Drosophila melanogaster BRWD3 BRWD3

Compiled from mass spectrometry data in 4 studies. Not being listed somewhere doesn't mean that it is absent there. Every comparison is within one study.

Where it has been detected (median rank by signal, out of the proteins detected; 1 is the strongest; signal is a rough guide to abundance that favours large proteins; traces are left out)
- larva — #3500 of 5000 (1 study)
- testis — #3900 of 5700 (1 study)

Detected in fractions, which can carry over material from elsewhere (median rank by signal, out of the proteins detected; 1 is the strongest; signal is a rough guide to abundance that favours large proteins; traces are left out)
- embryo, nucleus — #850 of 3600 (1 study)

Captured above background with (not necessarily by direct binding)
- ORC2-GFP pull-down vs Oregon R control pull-down — anti-GFP pull-downs from embryos of Drosophila melanogaster — quantified only in ORC2-GFP (n=3)